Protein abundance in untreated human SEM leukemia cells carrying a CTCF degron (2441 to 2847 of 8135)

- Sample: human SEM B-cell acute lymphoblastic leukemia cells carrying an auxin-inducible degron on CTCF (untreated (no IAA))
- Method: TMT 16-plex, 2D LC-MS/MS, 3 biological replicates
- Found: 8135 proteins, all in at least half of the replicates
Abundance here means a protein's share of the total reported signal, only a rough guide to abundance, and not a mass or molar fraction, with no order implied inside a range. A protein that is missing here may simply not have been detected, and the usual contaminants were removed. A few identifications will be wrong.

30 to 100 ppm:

| gene | accession | name |
| --- | --- | --- |
| A0A142I7X2 | A0A142I7X2 | NUP98/PHF23 fusion 2 protein |
| AACS | Q86V21 | Acetoacetyl-CoA synthetase |
| AARS2 | Q5JTZ9 | Alanine--tRNA ligase, mitochondrial |
| AATF | Q9NY61 | Protein AATF |
| ABHD11 | Q8NFV4 | sn-1-specific diacylglycerol lipase ABHD11 |
| ACAP3 | Q96P50 | Arf-GAP with coiled-coil, ANK repeat and PH domain-containing protein 3 |
| ACBD3 | Q9H3P7 | Golgi resident protein GCP60 |
| ACTN2 | P35609 | Alpha-actinin-2 |
| ACYP1 | P07311 | Acylphosphatase-1 |
| ADD3 | Q9UEY8 | Gamma-adducin |
| ADI1 | Q9BV57 | Acireductone dioxygenase |
| AKAP17A | Q02040 | A-kinase anchor protein 17A |
| ALDH16A1 | Q8IZ83 | Aldehyde dehydrogenase family 16 member A1 |
| ALDH5A1 | P51649 | Succinate-semialdehyde dehydrogenase, mitochondrial |
| ALKBH5 | Q6P6C2 | RNA demethylase ALKBH5 |
| AMPD2 | Q01433 | AMP deaminase 2 |
| ANKFY1 | Q9P2R3 | Rabankyrin-5 |
| AP2A2 | O94973 | AP-2 complex subunit alpha-2 |
| AP2M1 | Q96CW1 | AP-2 complex subunit mu |
| APOBEC3G | Q9HC16 | DNA dC->dU-editing enzyme APOBEC-3G |
| APOL2 | Q9BQE5 | Apolipoprotein L2 |
| ARFGAP3 | Q9NP61 | ADP-ribosylation factor GTPase-activating protein 3 |
| ARFIP1 | P53367 | Arfaptin-1 |
| ARL6IP5 | O75915 | PRA1 family protein 3 |
| ARMC10 | Q8N2F6 | Armadillo repeat-containing protein 10 |
| ARMC6 | Q6NXE6 | Armadillo repeat-containing protein 6 |
| ARPP21 | Q9UBL0 | cAMP-regulated phosphoprotein 21 |
| ATAD2B | Q9ULI0 | ATPase family AAA domain-containing protein 2B |
| ATF1 | P18846 | Cyclic AMP-dependent transcription factor ATF-1 |
| ATG3 | Q9NT62 | Ubiquitin-like-conjugating enzyme ATG3 |
| ATP6V1D | Q9Y5K8 | V-type proton ATPase subunit D |
| ATP6V1F | Q16864 | V-type proton ATPase subunit F |
| ATP6V1G1 | O75348 | V-type proton ATPase subunit G 1 |
| AXIN1 | O15169 | Axin-1 |
| B4DJI8 | B4DJI8 | cDNA FLJ59702, highly similar to NADPH--cytochrome P450 reductase |
| B4DNN5 | B4DNN5 | cDNA FLJ51007, highly similar to DnaJ homolog subfamily B member 6 |
| B4DQC4 | B4DQC4 | cDNA FLJ59954, moderately similar to Neutrophil cytosol factor 1 |
| B4E365 | B4E365 | cDNA FLJ56210, highly similar to Zinc phosphodiesterase ELAC protein 2 |
| B7Z4Q0 | B7Z4Q0 | cDNA FLJ55728, highly similar to ADP-ribosylation factor GTPase-activating protein 3 |
| BASP1 | P80723 | Brain acid soluble protein 1 |
| BAZ2A | Q9UIF9 | Bromodomain adjacent to zinc finger domain protein 2A |
| BCAT1 | P54687 | Branched-chain-amino-acid aminotransferase, cytosolic |
| BDH2 | Q9BUT1 | Dehydrogenase/reductase SDR family member 6 |
| BLM | P54132 | RecQ-like DNA helicase BLM |
| BRD1 | O95696 | Bromodomain-containing protein 1 |
| BRD3 | Q15059 | Bromodomain-containing protein 3 |
| C11orf98 | E9PRG8 | Uncharacterized protein C11orf98 |
| C5orf24 | Q7Z6I8 | UPF0461 protein C5orf24 |
| CAPZA1 | P52907 | F-actin-capping protein subunit alpha-1 |
| CAPZA2 | P47755 | F-actin-capping protein subunit alpha-2 |
| CARS2 | Q9HA77 | Probable cysteine--tRNA ligase, mitochondrial |
| CASKIN2 | Q8WXE0 | Caskin-2 |
| CASP1 | P29466 | Caspase-1 |
| CBX2 | Q14781 | Chromobox protein homolog 2 |
| CCDC144A | A2RUR9 | Coiled-coil domain-containing protein 144A |
| CCDC167 | Q9P0B6 | Coiled-coil domain-containing protein 167 |
| CCDC47 | Q96A33 | PAT complex subunit CCDC47 |
| CCNB1 | P14635 | G2/mitotic-specific cyclin-B1 |
| CCNL1 | Q9UK58 | Cyclin-L1 |
| CD2AP | Q9Y5K6 | CD2-associated protein |
| CDC123 | O75794 | Translation initiation factor eIF2 assembly protein |
| CDC40 | O60508 | Pre-mRNA-processing factor 17 |
| CDC42BPB_103523723_51aa | CDC42BPB_103523723_51aa |  |
| CDCA2 | Q69YH5 | Cell division cycle-associated protein 2 |
| CDCA7 | Q9BWT1 | Cell division cycle-associated protein 7 |
| CDK12_37618283_69aa | CDK12_37618283_69aa |  |
| CDK14 | O94921 | Cyclin-dependent kinase 14 |
| CENPC | Q03188 | Centromere protein C |
| CEP89_33462819_90aa | CEP89_33462819_90aa |  |
| CERS5 | Q8N5B7 | Ceramide synthase 5 |
| CGAS | Q8N884 | Cyclic GMP-AMP synthase |
| CGGBP1_88107240_22aa | CGGBP1_88107240_22aa |  |
| CHMP2B | Q9UQN3 | Charged multivesicular body protein 2b |
| CHP1 | Q99653 | Calcineurin B homologous protein 1 |
| CHTF18 | Q8WVB6 | Chromosome transmission fidelity protein 18 homolog |
| CIP2A | Q8TCG1 | Protein CIP2A |
| CLCN7 | P51798 | H(+)/Cl(-) exchange transporter 7 |
| CLIP1 | P30622 | CAP-Gly domain-containing linker protein 1 |
| CMTR1 | Q8N1G2 | Cap-specific mRNA (nucleoside-2'-O-)-methyltransferase 1 |
| CNOT3 | O75175 | CCR4-NOT transcription complex subunit 3 |
| COASY | Q13057 | Bifunctional coenzyme A synthase |
| COG2 | Q14746 | Conserved oligomeric Golgi complex subunit 2 |
| CORO7 | P57737 | Coronin-7 |
| COX16_70826319_39aa | COX16_70826319_39aa |  |
| CPSF2 | Q9P2I0 | Cleavage and polyadenylation specificity factor subunit 2 |
| CPSF3 | Q9UKF6 | Cleavage and polyadenylation specificity factor subunit 3 |
| CSNK2A2 | P19784 | Casein kinase II subunit alpha' |
| CTSS | P25774 | Cathepsin S |
| DCAF8 | Q5TAQ9 | DDB1- and CUL4-associated factor 8 |
| DCPS | Q96C86 | m7GpppX diphosphatase |
| DDB2 | Q92466 | DNA damage-binding protein 2 |
| DDX6 | P26196 | Probable ATP-dependent RNA helicase DDX6 |
| DEF6 | Q9H4E7 | Differentially expressed in FDCP 6 homolog |
| DERA | Q9Y315 | Deoxyribose-phosphate aldolase |
| DHX29 | Q7Z478 | ATP-dependent RNA helicase DHX29 |
| DHX8 | Q14562 | ATP-dependent RNA helicase DHX8 |
| DIP2B | Q9P265 | Disco-interacting protein 2 homolog B |
| DNAJC9 | Q8WXX5 | DnaJ homolog subfamily C member 9 |
| DOP1B | Q9Y3R5 | Protein DOP1B |
| DPM1 | O60762 | Dolichol-phosphate mannosyltransferase subunit 1 |
| DSN1 | Q9H410 | Kinetochore-associated protein DSN1 homolog |
| DTD1 | Q8TEA8 | D-aminoacyl-tRNA deacylase 1 |
| DUS3L | Q96G46 | tRNA-dihydrouridine(47) synthase [NAD(P)(+)]-like |
| EDC3 | Q96F86 | Enhancer of mRNA-decapping protein 3 |
| EHMT2 | Q96KQ7 | Histone-lysine N-methyltransferase EHMT2 |
| EIF2B3 | Q9NR50 | Translation initiation factor eIF2B subunit gamma |
| EIF3K | Q9UBQ5 | Eukaryotic translation initiation factor 3 subunit K |
| ELOA | Q14241 | Elongin-A |
| EMSY | Q7Z589 | BRCA2-interacting transcriptional repressor EMSY |
| ENAH | Q8N8S7 | Protein enabled homolog |
| EPB41L1 | Q9H4G0 | Band 4.1-like protein 1 |
| EPS15 | P42566 | Epidermal growth factor receptor substrate 15 |
| ERICH1 | Q86X53 | Glutamate-rich protein 1 |
| ESF1 | Q9H501 | ESF1 homolog |
| EXOSC2 | Q13868 | Exosome complex component RRP4 |
| EZH2 | Q15910 | Histone-lysine N-methyltransferase EZH2 |
| F11R | Q9Y624 | Junctional adhesion molecule A |
| FADS2 | O95864 | Acyl-CoA 6-desaturase |
| FAF1 | Q9UNN5 | FAS-associated factor 1 |
| FGD6 | A0A2X0SFJ2 | FGD6 |
| FIP1L1 | Q6UN15 | Pre-mRNA 3'-end-processing factor FIP1 |
| FLJ00198 | Q8TEJ7 | FLJ00198 protein |
| FLOT1 | O75955 | Flotillin-1 |
| FRMPD1 | Q5SYB0 | FERM and PDZ domain-containing protein 1 |
| FSAF1 | Q8NDD1 | 40S small subunit processome assembly factor 1 |
| FTO | Q9C0B1 | Alpha-ketoglutarate-dependent dioxygenase FTO |
| GAK | O14976 | Cyclin-G-associated kinase |
| GBP1 | P32455 | Guanylate-binding protein 1 |
| GFM1 | Q96RP9 | Elongation factor G, mitochondrial |
| GIT2 | Q14161 | ARF GTPase-activating protein GIT2 |
| GLMN | Q92990 | Glomulin |
| GLUL | P15104 | Glutamine synthetase |
| GMFG | O60234 | Glia maturation factor gamma |
| GNA13 | Q14344 | Guanine nucleotide-binding protein subunit alpha-13 |
| GNB2 | P62879 | Guanine nucleotide-binding protein G(I)/G(S)/G(T) subunit beta-2 |
| GOLGA3 | Q08378 | Golgin subfamily A member 3 |
| GOLPH3L | Q9H4A5 | Golgi phosphoprotein 3-like |
| GPHN | Q9NQX3 | Gephyrin |
| GPR179 | Q6PRD1 | Probable G-protein coupled receptor 179 |
| GTF2E2 | P29084 | Transcription initiation factor IIE subunit beta |
| GTPBP1 | O00178 | GTP-binding protein 1 |
| GTPBP10 | A4D1E9 | GTP-binding protein 10 |
| HAUS5 | O94927 | HAUS augmin-like complex subunit 5 |
| HDAC7 | Q8WUI4 | Histone deacetylase 7 |
| HDHD2 | Q9H0R4 | Haloacid dehalogenase-like hydrolase domain-containing protein 2 |
| HEBP1 | Q9NRV9 | Heme-binding protein 1 |
| HECTD1 | Q9ULT8 | E3 ubiquitin-protein ligase HECTD1 |
| HLA-DPB1 | P04440 | HLA class II histocompatibility antigen, DP beta 1 chain |
| HMCES | Q96FZ2 | Abasic site processing protein HMCES |
| HMGCL | P35914 | Hydroxymethylglutaryl-CoA lyase, mitochondrial |
| HOOK3 | Q86VS8 | Protein Hook homolog 3 |
| HPCA | P84074 | Neuron-specific calcium-binding protein hippocalcin |
| HPCAL1 | P37235 | Hippocalcin-like protein 1 |
| HSPBP1 | Q9NZL4 | Hsp70-binding protein 1 |
| ILVBL | A1L0T0 | 2-hydroxyacyl-CoA lyase 2 |
| INTS11 | Q5TA45 | Integrator complex subunit 11 |
| IPO11 | Q9UI26 | Importin-11 |
| JAK1 | P23458 | Tyrosine-protein kinase JAK1 |
| KCMF1 | Q9P0J7 | E3 ubiquitin-protein ligase KCMF1 |
| KCNAB1 | Q14722 | Voltage-gated potassium channel subunit beta-1 |
| KDM5C | P41229 | Lysine-specific demethylase 5C |
| KIF7 | Q2M1P5 | Kinesin-like protein KIF7 |
| KMT2A | Q03164 | Histone-lysine N-methyltransferase 2A |
| KNL1 | Q8NG31 | Outer kinetochore KNL1 complex subunit KNL1 |
| KPNA6 | O60684 | Importin subunit alpha-7 |
| L3MBTL3 | Q96JM7 | Lethal(3)malignant brain tumor-like protein 3 |
| LAMP2 | P13473 | Lysosome-associated membrane glycoprotein 2 |
| LGALS9 | O00182 | Galectin-9 |
| LRRC47 | Q8N1G4 | Leucine-rich repeat-containing protein 47 |
| LRRC57 | Q8N9N7 | Leucine-rich repeat-containing protein 57 |
| LSG1 | Q9H089 | Large subunit GTPase 1 homolog |
| LYST | Q99698 | Lysosomal-trafficking regulator |
| MAD1L1 | Q9Y6D9 | Mitotic spindle assembly checkpoint protein MAD1 |
| MAGED2 | Q9UNF1 | Melanoma-associated antigen D2 |
| MBP | P02686 | Myelin basic protein |
| MCCC1 | Q96RQ3 | Methylcrotonoyl-CoA carboxylase subunit alpha, mitochondrial |
| MED23 | Q9ULK4 | Mediator of RNA polymerase II transcription subunit 23 |
| METAP1 | P53582 | Methionine aminopeptidase 1 |
| METTL13 | Q8N6R0 | eEF1A lysine and N-terminal methyltransferase |
| MIEN1 | Q9BRT3 | Migration and invasion enhancer 1 |
| MKNK1_47059817_133aa | MKNK1_47059817_133aa |  |
| MLH1 | P40692 | DNA mismatch repair protein Mlh1 |
| MMS19 | Q96T76 | MMS19 nucleotide excision repair protein homolog |
| MOGS | Q13724 | Mannosyl-oligosaccharide glucosidase |
| MPHOSPH8 | Q99549 | M-phase phosphoprotein 8 |
| MRPL13 | Q9BYD1 | Large ribosomal subunit protein uL13m |
| MRPL37 | Q9BZE1 | Large ribosomal subunit protein mL37 |
| MRPL44 | Q9H9J2 | Large ribosomal subunit protein mL44 |
| MRPL45 | Q9BRJ2 | Large ribosomal subunit protein mL45 |
| MRPL47 | Q9HD33 | Large ribosomal subunit protein uL29m |
| MRPL48 | Q96GC5 | Large ribosomal subunit protein mL48 |
| MRPL9 | Q9BYD2 | Large ribosomal subunit protein bL9m |
| MRPS18B | Q9Y676 | Small ribosomal subunit protein mS40 |
| MRPS30 | Q9NP92 | Large ribosomal subunit protein mL65 |
| MSH3 | P20585 | DNA mismatch repair protein Msh3 |
| MTERF3 | Q96E29 | Transcription termination factor 3, mitochondrial |
| MTOR | P42345 | Serine/threonine-protein kinase mTOR |
| MVD | P53602 | Diphosphomevalonate decarboxylase |
| MYO5A | Q9Y4I1 | Unconventional myosin-Va |
| MYO6 | Q9UM54 | Unconventional myosin-VI |
| NAA25 | Q14CX7 | N-alpha-acetyltransferase 25, NatB auxiliary subunit |
| NAGK | Q9UJ70 | N-acetyl-D-glucosamine kinase |
| NBN | O60934 | Nibrin |
| NCAPH2 | Q6IBW4 | Condensin-2 complex subunit H2 |
| NCBP3 | Q53F19 | Nuclear cap-binding protein subunit 3 |
| NCF4 | Q15080 | Neutrophil cytosol factor 4 |
| NDUFV3 | P56181 | NADH dehydrogenase [ubiquinone] flavoprotein 3, mitochondrial |
| NECAP2 | Q9NVZ3 | Adaptin ear-binding coat-associated protein 2 |
| NEK7 | Q8TDX7 | Serine/threonine-protein kinase Nek7 |
| NELFA | Q9H3P2 | Negative elongation factor A |
| NIBAN2 | Q96TA1 | Protein Niban 2 |
| NOA1 | Q8NC60 | Nitric oxide-associated protein 1 |
| NPLOC4 | Q8TAT6 | Nuclear protein localization protein 4 homolog |
| NRBP1 | Q9UHY1 | Nuclear receptor-binding protein |
| NSD1 | Q96L73 | Histone-lysine N-methyltransferase, H3 lysine-36 specific |
| NSD3 | Q9BZ95 | Histone-lysine N-methyltransferase NSD3 |
| NSMCE1 | Q8WV22 | Non-structural maintenance of chromosomes element 1 homolog |
| NUCB1 | Q02818 | Nucleobindin-1 |
| NUDT2 | P50583 | Bis(5'-nucleosyl)-tetraphosphatase [asymmetrical] |
| NUF2 | Q9BZD4 | Kinetochore protein Nuf2 |
| NUP188 | Q5SRE5 | Nucleoporin NUP188 |
| OFD1 | O75665 | Centriole and centriolar satellite protein OFD1 |
| OGDH | Q02218 | 2-oxoglutarate dehydrogenase complex component E1 |
| OGFR | Q9NZT2 | Opioid growth factor receptor |
| OXR1 | Q8N573 | Oxidation resistance protein 1 |
| PAF1 | Q8N7H5 | RNA polymerase II-associated factor 1 homolog |
| PAPOLA | P51003 | Poly(A) polymerase alpha |
| PARVG | Q9HBI0 | Gamma-parvin |
| PDCD6IP | Q8WUM4 | Programmed cell death 6-interacting protein |
| PDPR | Q8NCN5 | Pyruvate dehydrogenase phosphatase regulatory subunit, mitochondrial |
| PFN2 | P35080 | Profilin-2 |
| PHC2 | Q8IXK0 | Polyhomeotic-like protein 2 |
| PHF3 | Q92576 | PHD finger protein 3 |
| PHRF1 | Q9P1Y6 | PHD and RING finger domain-containing protein 1 |
| PIK3C3 | Q8NEB9 | Phosphatidylinositol 3-kinase catalytic subunit type 3 |
| PIK3CD | O00329 | Phosphatidylinositol 4,5-bisphosphate 3-kinase catalytic subunit delta isoform |
| PKN2 | Q16513 | Serine/threonine-protein kinase N2 |
| PLK1 | P53350 | Serine/threonine-protein kinase PLK1 |
| PMM2 | O15305 | Phosphomannomutase 2 |
| POLA1 | P09884 | DNA polymerase alpha catalytic subunit |
| POLD1 | P28340 | DNA polymerase delta catalytic subunit |
| POLR2B_57845151_31aa | POLR2B_57845151_31aa |  |
| POLR2C | P19387 | DNA-directed RNA polymerase II subunit RPB3 |
| POLR3C | Q9BUI4 | DNA-directed RNA polymerase III subunit RPC3 |
| POR | P16435 | NADPH--cytochrome P450 reductase |
| PPFIA1 | Q13136 | Liprin-alpha-1 |
| PPIL4 | Q8WUA2 | Peptidyl-prolyl cis-trans isomerase-like 4 |
| PPIP5K2 | O43314 | Inositol hexakisphosphate and diphosphoinositol-pentakisphosphate kinase 2 |
| PPME1 | Q9Y570 | Protein phosphatase methylesterase 1 |
| PPP1R10 | Q96QC0 | Serine/threonine-protein phosphatase 1 regulatory subunit 10 |
| PPP1R8 | Q12972 | Nuclear inhibitor of protein phosphatase 1 |
| PPP3CB | P16298 | Serine/threonine-protein phosphatase 2B catalytic subunit beta isoform |
| PPP3CC | P48454 | Serine/threonine-protein phosphatase 2B catalytic subunit gamma isoform |
| PSMD10 | O75832 | 26S proteasome non-ATPase regulatory subunit 10 |
| PSME3 | P61289 | Proteasome activator complex subunit 3 |
| PSPH | P78330 | Phosphoserine phosphatase |
| PTK2 | Q05397 | Focal adhesion kinase 1 |
| PTPRC | P08575 | Receptor-type tyrosine-protein phosphatase C |
| PUS7 | Q96PZ0 | Pseudouridylate synthase 7 homolog |
| PXK | Q7Z7A4 | PX domain-containing protein kinase-like protein |
| Q6ZU43 | Q6ZU43 | cDNA FLJ44007 fis, clone TESTI4023762 |
| Q96K32 | Q96K32 | cDNA FLJ14824 fis, clone OVARC1000771, moderately similar to RAS-RELATED PROTEIN RAB-2 |
| Q9P0C6 | Q9P0C6 | HSPC255 |
| RAB2B | Q8WUD1 | Ras-related protein Rab-2B |
| RAB34 | Q9BZG1 | Ras-related protein Rab-34 |
| RAB3D | O95716 | Ras-related protein Rab-3D |
| RAB3GAP1 | Q15042 | Rab3 GTPase-activating protein catalytic subunit |
| RABL3 | Q5HYI8 | Rab-like protein 3 |
| RALA | P11233 | Ras-related protein Ral-A |
| RANBP6 | O60518 | Ran-binding protein 6 |
| RASA1 | P20936 | Ras GTPase-activating protein 1 |
| RASSF2 | P50749 | Ras association domain-containing protein 2 |
| RBM12B | Q8IXT5 | RNA-binding protein 12B |
| RBM26 | Q5T8P6 | RNA-binding protein 26 |
| RBM41 | Q96IZ5 | RNA-binding protein 41 |
| RBM7 | Q9Y580 | RNA-binding protein 7 |
| RCOR1 | Q9UKL0 | REST corepressor 1 |
| RDH14 | Q9HBH5 | Retinol dehydrogenase 14 |
| RETSAT | Q6NUM9 | All-trans-retinol 13,14-reductase |
| RFC2 | P35250 | Replication factor C subunit 2 |
| RFC3 | P40938 | Replication factor C subunit 3 |
| RFX1 | P22670 | MHC class II regulatory factor RFX1 |
| RMDN1 | Q96DB5 | Regulator of microtubule dynamics protein 1 |
| RNF20 | Q5VTR2 | E3 ubiquitin-protein ligase BRE1A |
| RO60 | P10155 | RNA-binding protein RO60 |
| RPIA | P49247 | Ribose-5-phosphate isomerase |
| RPRD1B | Q9NQG5 | Regulation of nuclear pre-mRNA domain-containing protein 1B |
| RPRD2 | Q5VT52 | Regulation of nuclear pre-mRNA domain-containing protein 2 |
| RPS15 | P62841 | Small ribosomal subunit protein uS19 |
| RPUSD2 | Q8IZ73 | Pseudouridylate synthase RPUSD2 |
| RPUSD4 | Q96CM3 | Pseudouridylate synthase RPUSD4, mitochondrial |
| RRP8 | O43159 | Ribosomal RNA-processing protein 8 |
| SAAL1 | Q96ER3 | Protein SAAL1 |
| SACS | Q9NZJ4 | Sacsin |
| SARS2 | Q9NP81 | Serine--tRNA ligase, mitochondrial |
| SBNO1 | A3KN83 | Protein strawberry notch homolog 1 |
| SCAF8 | Q9UPN6 | SR-related and CTD-associated factor 8 |
| SCFD1 | Q8WVM8 | Sec1 family domain-containing protein 1 |
| SCO2 | O43819 | Protein SCO2 homolog, mitochondrial |
| SDC2 | P34741 | Syndecan-2 |
| SDE2 | Q6IQ49 | Splicing regulator SDE2 |
| SEC11A | P67812 | Signal peptidase complex catalytic subunit SEC11A |
| SEL1L | Q9UBV2 | Protein sel-1 homolog 1 |
| SEPTIN1 | Q8WYJ6 | Septin-1 |
| SETD2 | Q9BYW2 | Histone-lysine N-methyltransferase SETD2 |
| SF3B4 | Q15427 | Splicing factor 3B subunit 4 |
| SH3GLB2 | Q9NR46 | Endophilin-B2 |
| SH3KBP1 | Q96B97 | SH3 domain-containing kinase-binding protein 1 |
| SKA2 | Q8WVK7 | Spindle and kinetochore-associated protein 2 |
| SKIC8 | Q9GZS3 | Superkiller complex protein 8 |
| SLC1A5 | Q15758 | Neutral amino acid transporter B(0) |
| SLC25A12 | O75746 | Electrogenic aspartate/glutamate antiporter SLC25A12, mitochondrial |
| SLC29A1 | Q99808 | Equilibrative nucleoside transporter 1 |
| SLC38A5 | Q8WUX1 | Sodium-coupled neutral amino acid transporter 5 |
| SLFN11 | Q7Z7L1 | Schlafen family member 11 |
| SLFN13 | Q68D06 | Schlafen family member 13 |
| SMC1B | Q8NDV3 | Structural maintenance of chromosomes protein 1B |
| SMC6 | Q96SB8 | Structural maintenance of chromosomes protein 6 |
| SNRPD1 | P62314 | Small nuclear ribonucleoprotein Sm D1 |
| SOAT1 | P35610 | Sterol O-acyltransferase 1 |
| SP3 | Q02447 | Transcription factor Sp3 |
| SPATS2L | Q9NUQ6 | SPATS2-like protein |
| SPECC1L | Q69YQ0 | Cytospin-A |
| SPEN | Q96T58 | Msx2-interacting protein |
| SPOUT1 | Q5T280 | 28S rRNA (uridine-N(3))-methyltransferase |
| SRFBP1 | Q8NEF9 | Serum response factor-binding protein 1 |
| SRM | P19623 | Spermidine synthase |
| STAT5A | P42229 | Signal transducer and activator of transcription 5A |
| STAT5B | P51692 | Signal transducer and activator of transcription 5B |
| STAT6 | P42226 | Signal transducer and activator of transcription 6 |
| STK38 | Q15208 | Serine/threonine-protein kinase 38 |
| STK38L | Q9Y2H1 | Serine/threonine-protein kinase 38-like |
| STOM | P27105 | Stomatin |
| STX8 | Q9UNK0 | Syntaxin-8 |
| TACC3 | Q9Y6A5 | Transforming acidic coiled-coil-containing protein 3 |
| TAOK3 | Q9H2K8 | Serine/threonine-protein kinase TAO3 |
| TBC1D10B | Q4KMP7 | TBC1 domain family member 10B |
| TBCC | Q15814 | Tubulin-specific chaperone C |
| TBK1 | Q9UHD2 | Serine/threonine-protein kinase TBK1 |
| TBRG4 | Q969Z0 | FAST kinase domain-containing protein 4 |
| TCF3 | P15923 | Transcription factor E2-alpha |
| TDP1 | Q9NUW8 | Tyrosyl-DNA phosphodiesterase 1 |
| TEX264 | Q9Y6I9 | Testis-expressed protein 264 |
| THNSL1 | Q8IYQ7 | Threonine synthase-like 1 |
| THUMPD1 | Q9NXG2 | THUMP domain-containing protein 1 |
| TIMM21 | Q9BVV7 | Mitochondrial import inner membrane translocase subunit Tim21 |
| TIPIN | Q9BVW5 | TIMELESS-interacting protein |
| TIPRL | O75663 | TIP41-like protein |
| TJP2 | Q9UDY2 | Tight junction protein 2 |
| TLE4 | Q04727 | Transducin-like enhancer protein 4 |
| TMED7 | Q9Y3B3 | Transmembrane emp24 domain-containing protein 7 |
| TMEM209 | Q96SK2 | Transmembrane protein 209 |
| TMOD2 | Q9NZR1 | Tropomodulin-2 |
| TNKS1BP1 | Q9C0C2 | 182 kDa tankyrase-1-binding protein |
| TOMM5 | Q8N4H5 | Mitochondrial import receptor subunit TOM5 homolog |
| TOP3A | Q13472 | DNA topoisomerase 3-alpha |
| TOPBP1 | Q92547 | DNA topoisomerase 2-binding protein 1 |
| TOX2 | Q96NM4 | TOX high mobility group box family member 2 |
| TOX4 | O94842 | TOX high mobility group box family member 4 |
| TP53BP1 | Q12888 | TP53-binding protein 1 |
| TP53RK | Q96S44 | EKC/KEOPS complex subunit TP53RK |
| TPP1 | O14773 | Tripeptidyl-peptidase 1 |
| TRAF2 | Q12933 | TNF receptor-associated factor 2 |
| TRAPPC8 | Q9Y2L5 | Trafficking protein particle complex subunit 8 |
| TRIM26 | Q12899 | Tripartite motif-containing protein 26 |
| TRRAP | Q9Y4A5 | Transformation/transcription domain-associated protein |
| TUBA4B | Q9H853 | Tubulin-like protein alpha-4B |
| TUBB6_12308291_107aa | TUBB6_12308291_107aa |  |
| TUBGCP3 | Q96CW5 | Gamma-tubulin complex component 3 |
| TXNDC9 | O14530 | Thioredoxin domain-containing protein 9 |
| TXNRD2 | Q9NNW7 | Thioredoxin reductase 2, mitochondrial |
| UAP1 | Q16222 | UDP-N-acetylhexosamine pyrophosphorylase |
| UBA5 | Q9GZZ9 | Ubiquitin-like modifier-activating enzyme 5 |
| UBE2G2 | P60604 | Ubiquitin-conjugating enzyme E2 G2 |
| UBE2T | A0A2R8Y812 | Ubiquitin-conjugating enzyme E2 T |
| UBL5 | Q9BZL1 | Ubiquitin-like protein 5 |
| UBQLN1 | Q9UMX0 | Ubiquilin-1 |
| UBXN7 | O94888 | UBX domain-containing protein 7 |
| UFC1 | Q9Y3C8 | Ubiquitin-fold modifier-conjugating enzyme 1 |
| UHRF2 | Q96PU4 | E3 ubiquitin-protein ligase UHRF2 |
| URB1 | O60287 | Nucleolar pre-ribosomal-associated protein 1 |
| URI1 | O94763 | Unconventional prefoldin RPB5 interactor 1 |
| USP15 | Q9Y4E8 | Ubiquitin carboxyl-terminal hydrolase 15 |
| USP8 | P40818 | Ubiquitin carboxyl-terminal hydrolase 8 |
| USP9X | Q93008 | Ubiquitin carboxyl-terminal hydrolase 9X |
| UTP18 | Q9Y5J1 | U3 small nucleolar RNA-associated protein 18 homolog |
| UTP20 | O75691 | Small subunit processome component 20 homolog |
| UTP4 | Q969X6 | U3 small nucleolar RNA-associated protein 4 homolog |
| VPS18 | Q9P253 | Vacuolar protein sorting-associated protein 18 homolog |
| VPS36 | Q86VN1 | Vacuolar protein-sorting-associated protein 36 |
| WAC | Q9BTA9 | WW domain-containing adapter protein with coiled-coil |
| WAS | P42768 | Actin nucleation-promoting factor WAS |
| WASH2P | Q6VEQ5 | WAS protein family homolog 2 |
| WDR37 | Q9Y2I8 | WD repeat-containing protein 37 |
| WDR74 | Q6RFH5 | WD repeat-containing protein 74 |
| WDR77 | Q9BQA1 | Methylosome protein WDR77 |
| WDR87 | Q6ZQQ6 | WD repeat-containing protein 87 |
| WIZ | O95785 | Protein Wiz |
| WTAP | Q15007 | Pre-mRNA-splicing regulator WTAP |
| XAB2 | Q9HCS7 | Pre-mRNA-splicing factor SYF1 |
| XPOT | O43592 | Exportin-T |
| YTHDC1 | Q96MU7 | YTH domain-containing protein 1 |
| ZC3H13 | Q5T200 | Zinc finger CCCH domain-containing protein 13 |
| ZC3H14 | Q6PJT7 | Zinc finger CCCH domain-containing protein 14 |
| ZC3HAV1L | Q96H79 | Zinc finger CCCH-type antiviral protein 1-like |
| ZMYM3 | Q14202 | Zinc finger MYM-type protein 3 |
| ZNF346 | Q9UL40 | Zinc finger protein 346 |